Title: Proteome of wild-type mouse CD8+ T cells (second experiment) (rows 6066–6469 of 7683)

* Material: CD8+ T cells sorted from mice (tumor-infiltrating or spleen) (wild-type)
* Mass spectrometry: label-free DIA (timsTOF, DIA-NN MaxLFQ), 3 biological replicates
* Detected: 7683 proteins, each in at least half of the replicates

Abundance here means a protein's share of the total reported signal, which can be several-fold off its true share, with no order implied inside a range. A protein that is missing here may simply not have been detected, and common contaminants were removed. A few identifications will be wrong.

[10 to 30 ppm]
* Aar2, Protein AAR2 homolog
* Abcb8, Mitochondrial potassium channel ATP-binding subunit
* Abi2, Abl interactor 2
* Abtb3, Ankyrin repeat- and BTB/POZ domain-containing protein 3
* Acd, Adrenocortical dysplasia protein
* Ace, Angiotensin-converting enzyme
* Adipoq, Adiponectin
* Agmo, Alkylglycerol monooxygenase
* Ago3, Protein argonaute-3
* Aim2, Interferon-inducible protein AIM2
* Akap8l, A-kinase anchor protein 8-like
* Alg12, Dol-P-Man:Man(7)GlcNAc(2)-PP-Dol alpha-1,6-mannosyltransferase
* Alg14, UDP-N-acetylglucosamine transferase subunit ALG14
* Alox15, Polyunsaturated fatty acid lipoxygenase ALOX15
* Ankrd27, Ankyrin repeat domain-containing protein 27
* Ap4e1, AP-4 complex subunit epsilon-1
* Apoa1, Apolipoprotein A-I
* Arfip2, Arfaptin-2
* Arfrp1, ADP-ribosylation factor-related protein 1
* Arhgap11a, Rho GTPase-activating protein 11A
* Arhgap23, Rho GTPase-activating protein 23
* Arhgef11, Rho guanine nucleotide exchange factor 11
* Arid3a, AT-rich interactive domain-containing protein 3A
* Atxn1, Ataxin-1
* B3galt6, Beta-1,3-galactosyltransferase 6
* B4gat1, Beta-1,4-glucuronyltransferase 1
* Bacc1, BPTF-associated chromatin complex component 1
* Banp, Protein BANP
* Bclaf3, BCLAF1 and THRAP3 family member 3
* Bid, BH3-interacting domain death agonist
* Bltp3b, Bridge-like lipid transfer protein family member 3B
* Borcs5, BLOC-1-related complex subunit 5
* Borcs6, BLOC-1-related complex subunit 6
* Brd7, Bromodomain-containing protein 7
* Brd8, Bromodomain-containing protein 8
* Brd9, Bromodomain-containing protein 9
* C1d, Nuclear nucleic acid-binding protein C1D
* C2cd2l, Phospholipid transfer protein C2CD2L
* C3ar1, C3a anaphylatoxin chemotactic receptor
* C4b, Complement C4-B
* C9orf72, Guanine nucleotide exchange factor C9orf72 homolog
* Camk4, Calcium/calmodulin-dependent protein kinase type IV
* Camsap2, Calmodulin-regulated spectrin-associated protein 2
* Card11, Caspase recruitment domain-containing protein 11
* Cavin1, Caveolae-associated protein 1
* Cbx4, E3 SUMO-protein ligase CBX4
* Cbx6, Chromobox protein homolog 6
* Ccdc102a, Coiled-coil domain-containing protein 102A
* Ccdc174, Coiled-coil domain-containing protein 174
* Ccdc59, Thyroid transcription factor 1-associated protein 26
* Ccnb1, G2/mitotic-specific cyclin-B1
* Cd3d, T-cell surface glycoprotein CD3 delta chain
* Cdca2, Cell division cycle-associated protein 2
* Cdyl2, Chromodomain Y-like protein 2
* Cenpc, Centromere protein C
* Cenpf, Centromere protein F
* Cfap36, Cilia- and flagella-associated protein 36
* Cfap54, Cilia- and flagella-associated protein 54
* Chd7, Chromodomain-helicase-DNA-binding protein 7
* Chek2, Serine/threonine-protein kinase Chk2
* Chsy1, Chondroitin sulfate synthase 1
* Clk3, Dual specificity protein kinase CLK3
* Cnnm3, Metal transporter CNNM3
* Col12a1, Collagen alpha-1(XII) chain
* Cpeb4, Cytoplasmic polyadenylation element-binding protein 4
* Csgalnact2, Chondroitin sulfate N-acetylgalactosaminyltransferase 2
* Csnk1e, Casein kinase I isoform epsilon
* Ctdsp1, Carboxy-terminal domain RNA polymerase II polypeptide A small phosphatase 1
* Cxadr, Coxsackievirus and adenovirus receptor homolog
* Cyp4v2, Cytochrome P450 4V2
* Dapk1, Death-associated protein kinase 1
* Ddb2, DNA damage-binding protein 2
* Ddx19b, RNA helicase
* Ddx28, Probable ATP-dependent RNA helicase DDX28
* Ddx55, ATP-dependent RNA helicase DDX55
* Ddx60, DExD/H box helicase 60
* Decr2, Peroxisomal 2,4-dienoyl-CoA reductase [(3E)-enoyl-CoA-producing]
* Dennd1b, DENN domain-containing protein 1B
* Dennd1c, DENN domain-containing protein 1C
* Dgkh, Diacylglycerol kinase eta
* Dhrsx, Polyprenol dehydrogenase
* Dhx33, ATP-dependent RNA helicase DHX33
* Dnajc25, DnaJ homolog subfamily C member 25
* Dnmbp, Dynamin-binding protein
* Dock6, Dedicator of cytokinesis protein 6
* Dohh, Deoxyhypusine hydroxylase
* Dop1a, Protein DOP1A
* Dpagt1, UDP-N-acetylglucosamine--dolichyl-phosphate N-acetylglucosaminephosphotransferase
* Dpy19l3, Protein C-mannosyl-transferase DPY19L3
* Dtx3, Probable E3 ubiquitin-protein ligase DTX3
* Dusp6, Dual specificity protein phosphatase 6
* Dvl3, Segment polarity protein dishevelled homolog DVL-3
* Ear2, Eosinophil cationic protein 2
* Ebag9, Receptor-binding cancer antigen expressed on SiSo cells
* Eef2k, Eukaryotic elongation factor 2 kinase
* Efnb1, Ephrin-B1
* Elovl5, Very long chain fatty acid elongase 5
* Emsy, BRCA2-interacting transcriptional repressor EMSY
* Entpd5, Ectonucleoside triphosphate diphosphohydrolase 5
* Epc1, Enhancer of polycomb homolog 1
* Epg5, Ectopic P granules protein 5 homolog
* Esco1, N-acetyltransferase ESCO1
* Exd2, Exonuclease 3'-5' domain-containing protein 2
* Faah, Fatty-acid amide hydrolase 1
* Fads2, Acyl-CoA 6-desaturase
* Fam111a, Serine protease FAM111A
* Fam120c, Constitutive coactivator of PPAR-gamma-like protein 2
* Fam210b, Protein FAM210B, mitochondrial
* Fbn1, Fibrillin-1
* Fbxl4, F-box/LRR-repeat protein 4
* Fbxw17, F-box and WD-40 domain protein 17
* Fer, Tyrosine-protein kinase Fer
* Flcn, Folliculin
* Foxo1, Forkhead box protein O1
* Frmd4a, FERM domain-containing protein 4A
* Fyn, Tyrosine-protein kinase Fyn
* Fzd2, Frizzled-2
* Gatad1, GATA zinc finger domain-containing protein 1
* Ggt1, Glutathione hydrolase 1 proenzyme
* Ggt5, Glutathione hydrolase 5 proenzyme
* Ghdc, GH3 domain-containing protein
* Gja1, Gap junction alpha-1 protein
* Gkap1, G kinase-anchoring protein 1
* Gli3, Transcriptional activator GLI3
* Gm10033, Predicted gene 10033
* Gmcl1, Germ cell-less protein-like 1
* Gpn1, GPN-loop GTPase 1
* Gpt2, Alanine aminotransferase 2
* Grk5, G protein-coupled receptor kinase 5
* Gstcd, Glutathione S-transferase C-terminal domain-containing protein
* Haus3, HAUS augmin-like complex subunit 3
* Haus8, HAUS augmin-like complex subunit 8
* Hdac10, Polyamine deacetylase HDAC10
* Hdac7, Histone deacetylase 7
* Hdhd3, Haloacid dehalogenase-like hydrolase domain-containing protein 3
* Heca, Hdc homolog, cell cycle regulator
* Hemk2, Methyltransferase HEMK2
* Herc2, E3 ubiquitin-protein ligase HERC2
* Hid1, Protein HID1
* Hif1an, Hypoxia-inducible factor 1-alpha inhibitor
* Hint2, Adenosine 5'-monophosphoramidase HINT2
* Hmbox1, Homeobox-containing protein 1
* Hmmr, Hyaluronan mediated motility receptor
* Hps3, BLOC-2 complex member HPS3
* Hps6, BLOC-2 complex member HPS6
* Hsd3b7, 3 beta-hydroxysteroid dehydrogenase type 7
* Hsf1, Heat shock factor protein 1
* Hypk, Huntingtin-interacting protein K
* Icam2, Intercellular adhesion molecule 2
* Ifrd1, Interferon-related developmental regulator 1
* Ifrd2, Interferon-related developmental regulator 2
* Ift140, Intraflagellar transport protein 140 homolog
* Igfbp4, Insulin-like growth factor-binding protein 4
* Igkv5-39, Immunoglobulin kappa variable 5-39
* Il1rn, Interleukin-1 receptor antagonist protein
* Ilrun, Protein ILRUN
* Ino80b, INO80 complex subunit B
* Ino80c, INO80 complex subunit C
* Inpp4a, Inositol polyphosphate-4-phosphatase type I A
* Ip6k1, Inositol hexakisphosphate kinase 1
* Ipcef1, Interactor protein for cytohesin exchange factors 1
* Iqgap3, IQ motif containing GTPase activating protein 3
* Itga2, Integrin alpha-2
* Itga9, Integrin alpha-9
* Itgb3, Integrin beta-3
* Itk, Tyrosine-protein kinase ITK/TSK
* Itprid2, Protein ITPRID2
* Itpripl1, Inositol 1,4,5-trisphosphate receptor-interacting protein-like 1
* Kdm6a, Lysine-specific demethylase 6A
* Khdrbs3, KH domain-containing, RNA-binding, signal transduction-associated protein 3
* Kif20b, Kinesin-like protein KIF20B
* Kif2c, Kinesin-like protein KIF2C
* Klhl11, Kelch-like protein 11
* Klhl42, Kelch-like protein 42
* Klhl6, Kelch-like protein 6
* Kmt2a, Histone-lysine N-methyltransferase 2A
* Krt7, Keratin, type II cytoskeletal 7
* L3hypdh, Trans-L-3-hydroxyproline dehydratase
* Lats1, Serine/threonine-protein kinase LATS1
* Leng8, Leukocyte receptor cluster member 8 homolog
* Lin37, Protein lin-37 homolog
* Lmbrd2, G-protein coupled receptor-associated protein LMBRD2
* Lrrc41, Leucine-rich repeat-containing protein 41
* Ltv1, Protein LTV1 homolog
* Lyplal1, Lysophospholipase-like protein 1
* Macroh2a2, Core histone macro-H2A.2
* Mafk, Transcription factor MafK
* Magi1, Membrane-associated guanylate kinase, WW and PDZ domain-containing protein 1
* Manea, Glycoprotein endo-alpha-1,2-mannosidase
* Map2k5, Dual specificity mitogen-activated protein kinase kinase 5
* Map3k3, Mitogen-activated protein kinase kinase kinase 3
* Map3k5, Mitogen-activated protein kinase kinase kinase 5
* Map4k3, Mitogen-activated protein kinase kinase kinase kinase 3
* Mapk7, Mitogen-activated protein kinase 7
* Mbd1, Methyl-CpG-binding domain protein 1
* Mcc, Mutated in colorectal cancers
* Mcl1, Induced myeloid leukemia cell differentiation protein Mcl-1 homolog
* Mcrs1, Microspherule protein 1
* Mettl9, Protein-L-histidine N-pros-methyltransferase
* Mgat5, Alpha-1,6-mannosylglycoprotein 6-beta-N-acetylglucosaminyltransferase A
* Mical2, [F-actin]-monooxygenase MICAL2
* Mief1, Mitochondrial dynamics protein MID51
* Miga2, Mitoguardin 2
* Mitd1, MIT domain-containing protein 1
* Mlxip, MLX-interacting protein
* Mocs1, Molybdenum cofactor biosynthesis protein 1
* Mpdz, Multiple PDZ domain protein
* Mrm1, rRNA methyltransferase 1, mitochondrial
* Mrpl50, Large ribosomal subunit protein mL50
* Mtatp8, ATP synthase F(0) complex subunit 8
* Mtcl2, Microtubule cross-linking factor 2
* Mtmr1, Phosphatidylinositol-3-phosphate phosphatase MTMR1
* Mxra8, Matrix remodeling-associated protein 8
* Myl9, Myosin regulatory light polypeptide 9
* Myo19, Unconventional myosin-XIX
* Naa12, N-terminal amino-acid N(alpha)-acetyltransferase NatA
* Naprt, Nicotinate phosphoribosyltransferase
* Nat9, Alpha/beta-tubulin-N-acetyltransferase 9
* Ncbp2as2, Ncbp2 antisense 2 (head to head)
* Ncoa2, Nuclear receptor coactivator 2
* Ndel1, Nuclear distribution protein nudE-like 1
* Ndst1, Bifunctional heparan sulfate N-deacetylase/N-sulfotransferase 1
* Nectin4, Nectin-4
* Nedd9, Enhancer of filamentation 1
* Nek6, Serine/threonine-protein kinase Nek6
* Nepro, Nucleolus and neural progenitor protein
* Neu1, Sialidase-1
* Nfil3, Nuclear factor interleukin-3-regulated protein
* Nfkbib, NF-kappa-B inhibitor beta
* Nhsl3, NHS-like protein 3
* Nin, Ninein
* Ninj1, Ninjurin-1
* Nmnat1, Nicotinamide/nicotinic acid mononucleotide adenylyltransferase 1
* Nnmt, Nicotinamide N-methyltransferase
* Nr1h2, Oxysterols receptor LXR-beta
* Nr2c1, Nuclear receptor subfamily 2 group C member 1
* Nsl1, Kinetochore-associated protein NSL1 homolog
* Nup42, Nucleoporin NUP42
* Nusap1, Nucleolar and spindle-associated protein 1
* Oasl1, 2'-5'-oligoadenylate synthase-like protein 1
* Orc5, Origin recognition complex subunit 5
* Ormdl2, ORM1-like protein 2
* Osbpl2, Oxysterol-binding protein-related protein 2
* Otud5, OTU domain-containing protein 5
* Otulin, Ubiquitin thioesterase otulin
* Pacs2, Phosphofurin acidic cluster sorting protein 2
* Pars2, Probable proline--tRNA ligase, mitochondrial
* Pbxip1, Pre-B-cell leukemia transcription factor-interacting protein 1
* Pcbd2, Pterin-4-alpha-carbinolamine dehydratase 2
* Pcdhga4, Protocadherin gamma-A4
* Pdia2, Protein disulfide-isomerase A2
* Pex6, Peroxisomal ATPase PEX6
* Pfdn6, Prefoldin subunit 6
* Phf1, PHD finger protein 1
* Phf8, Histone lysine demethylase PHF8
* Phykpl, 5-phosphohydroxy-L-lysine phospho-lyase
* Pick1, PRKCA-binding protein
* Pigb, GPI alpha-1,2-mannosyltransferase 3
* Pigo, GPI ethanolamine phosphate transferase 3, catalytic subunit
* Pigx, GPI alpha-1,4-mannosyltransferase I, stabilizing subunit
* Pik3ca, Phosphatidylinositol 4,5-bisphosphate 3-kinase catalytic subunit alpha isoform
* Pinx1, PIN2/TERF1-interacting telomerase inhibitor 1
* Plcb2, 1-phosphatidylinositol 4,5-bisphosphate phosphodiesterase beta-2
* Plcd3, 1-phosphatidylinositol 4,5-bisphosphate phosphodiesterase delta-3
* Plekhf2, Pleckstrin homology domain-containing family F member 2
* Plekhg3, Pleckstrin homology domain-containing family G member 3
* Plekhg5, Pleckstrin homology domain-containing family G member 5
* Plekhm2, Pleckstrin homology domain-containing family M member 2
* Plk1, Serine/threonine-protein kinase PLK1
* Pltp, Phospholipid transfer protein
* Poc1a, POC1 centriolar protein homolog A
* Pomk, Protein O-mannose kinase
* Prkag2, 5'-AMP-activated protein kinase subunit gamma-2
* Prkrip1, PRKR-interacting protein 1
* Prmt9, Protein arginine N-methyltransferase 9
* Prpf18, Pre-mRNA-splicing factor 18
* Prrx2, Paired mesoderm homeobox protein 2
* Pstk, L-seryl-tRNA(Sec) kinase
* Pten, Phosphatidylinositol 3,4,5-trisphosphate 3-phosphatase and dual-specificity protein phosphatase PTEN
* Pvr, Poliovirus receptor
* Qrsl1, Glutamyl-tRNA(Gln) amidotransferase subunit A, mitochondrial
* Rab19, Ras-related protein Rab-19
* Rab44, Ras-related protein Rab-44
* Rad51, DNA repair protein RAD51 homolog 1
* Rai1, Retinoic acid-induced protein 1
* Raph1, Ras association (RalGDS/AF-6) and pleckstrin homology domains 1
* Rcbtb1, RCC1 and BTB domain-containing protein 1
* Rcc1l, RCC1-like G exchanging factor-like protein
* Rdh12, Retinol dehydrogenase 12
* Rdh13, Retinol dehydrogenase 13
* Recql5, ATP-dependent DNA helicase Q5
* Rere, Arginine-glutamic acid dipeptide repeats protein
* Rflnb, Refilin-B
* Rfxap, Regulatory factor X-associated protein
* Rhox4c, Reproductive homeobox 4C
* Rint1, RAD50-interacting protein 1
* Riok1, Serine/threonine-protein kinase RIO1
* Riok2, Serine/threonine-protein kinase RIO2
* Riox1, Ribosomal oxygenase 1
* Ripk2, Receptor-interacting serine/threonine-protein kinase 2
* Rit1, GTP-binding protein Rit1
* Rnase4, Ribonuclease 4
* Rpp14, Ribonuclease P protein subunit p14
* Rpusd4, Pseudouridylate synthase RPUSD4, mitochondrial
* Rrm2b, Ribonucleoside-diphosphate reductase subunit M2 B
* Rsbn1l, Round spermatid basic protein 1-like
* Rusc1, AP-4 complex accessory subunit RUSC1
* Rusf1, RUS family member 1
* S100a16, Protein S100-A16
* Scmh1, Polycomb protein SCMH1
* Scrn3, Secernin-3
* Sema4a, Semaphorin-4A
* Senp6, Sentrin-specific protease 6
* Serpina1e, Alpha-1-antitrypsin 1-5
* Sh3bp5l, SH3 domain-binding protein 5-like
* Sh3pxd2a, SH3 and PX domain-containing protein 2A
* Sh3tc1, SH3 domain and tetratricopeptide repeats 1
* Slc25a35, Solute carrier family 25 member 35
* Slc28a2, Sodium/nucleoside cotransporter 2
* Slc2a3, Solute carrier family 2, facilitated glucose transporter member 3
* Slc30a6, Zinc transporter 6
* Slc9a7, Sodium/hydrogen exchanger 7
* Snip1, Smad nuclear-interacting protein 1
* Sorbs2, Sorbin and SH3 domain-containing protein 2
* Sos2, Son of sevenless homolog 2
* Spc25, Kinetochore protein Spc25
* Spsb2, SPRY domain-containing SOCS box protein 2
* Srfbp1, Serum response factor-binding protein 1
* Ssbp2, Single-stranded DNA-binding protein 2
* Ssh1, Protein phosphatase Slingshot homolog 1
* Stard13, StAR-related lipid transfer protein 13
* Stard5, StAR-related lipid transfer protein 5
* Stk11, Serine/threonine-protein kinase STK11
* Stk25, Serine/threonine-protein kinase 25
* Strada, STE20-related kinase adapter protein alpha
* Stxbp6, Syntaxin-binding protein 6
* Sufu, Suppressor of fused homolog
* Suv39h2, Histone-lysine N-methyltransferase SUV39H2
* Syf2, Pre-mRNA-splicing factor SYF2
* Sytl1, Synaptotagmin-like protein 1
* Taf8, Transcription initiation factor TFIID subunit 8
* Tbc1d20, TBC1 domain family member 20
* Tcf12, Transcription factor 12
* Tenm4, Teneurin-4
* Tepsin, AP-4 complex accessory subunit Tepsin
* Thada, tRNA (32-2'-O)-methyltransferase regulator THADA
* Thap12, 52 kDa repressor of the inhibitor of the protein kinase
* Tiam1, Rho guanine nucleotide exchange factor TIAM1
* Timmdc1, Complex I assembly factor TIMMDC1, mitochondrial
* Tmcc3, Transmembrane and coiled-coil domain protein 3
* Tmem120a, Transmembrane protein 120A
* Tmem176b, Transmembrane protein 176B
* Tmem237, Transmembrane protein 237
* Tmem260, Protein O-mannosyl-transferase TMEM260
* Tmem35b, Transmembrane protein 35B
* Tmem38b, Trimeric intracellular cation channel type B
* Tmem50a, Transmembrane protein 50A
* Tmppe, Transmembrane protein with metallophosphoesterase domain
* Topbp1, DNA topoisomerase 2-binding protein 1
* Tpcn1, Two pore calcium channel protein 1
* Traf1, TNF receptor-associated factor 1
* Traf7, E3 ubiquitin-protein ligase TRAF7
* Trip6, Thyroid receptor-interacting protein 6
* Trnau1ap, tRNA selenocysteine 1-associated protein 1
* Trp53i11, Tumor protein p53-inducible protein 11
* Tsen2, tRNA-splicing endonuclease subunit Sen2
* Tsen54, tRNA-splicing endonuclease subunit Sen54
* Ttc28, Tetratricopeptide repeat protein 28
* Ttc33, Tetratricopeptide repeat protein 33
* Ttf1, Transcription termination factor 1
* Tubgcp5, Gamma-tubulin complex component 5
* Txlng, Gamma-taxilin
* Tysnd1, Peroxisomal leader peptide-processing protease
* Ube2g2, Ubiquitin-conjugating enzyme E2 G2
* Ube2t, Ubiquitin-conjugating enzyme E2 T
* Ube3b, Ubiquitin-protein ligase E3B
* Ubl3, Ubiquitin-like protein 3
* Ubr7, Putative E3 ubiquitin-protein ligase UBR7
* Uck1, Uridine-cytidine kinase 1
* Ulk3, Serine/threonine-protein kinase ULK3
* Uros, Uroporphyrinogen-III synthase
* Usp12, Ubiquitin carboxyl-terminal hydrolase 12
* Uxs1, UDP-glucuronic acid decarboxylase 1
* Vars2, Valine--tRNA ligase, mitochondrial
* Vcpkmt, Protein N-lysine methyltransferase METTL21D
* Vezt, Vezatin
* Vps37b, Vacuolar protein sorting-associated protein 37B
* Wdsub1, WD repeat, SAM and U-box domain-containing protein 1
* Wrap53, Telomerase Cajal body protein 1
* Wwc2, Protein WWC2
* Xaf1, XIAP-associated factor 1
* Xpa, DNA repair protein complementing XP-A cells homolog
* Xpc, DNA repair protein complementing XP-C cells homolog
* Zcchc17, Zinc finger CCHC domain-containing protein 17
* Zcchc9, Zinc finger CCHC domain-containing protein 9
* Zcrb1, Zinc finger CCHC-type and RNA-binding motif-containing protein 1
* Zdhhc21, Palmitoyltransferase ZDHHC21
* Zeb1, Zinc finger E-box-binding homeobox 1
* Zfp512b
* Zfp91, E3 ubiquitin-protein ligase ZFP91
* Zfx, Zinc finger X-chromosomal protein
* Znf106, Zinc finger protein 106
* Zscan21, Zinc finger and SCAN domain-containing protein 21
* Zyg11b, Protein zyg-11 homolog B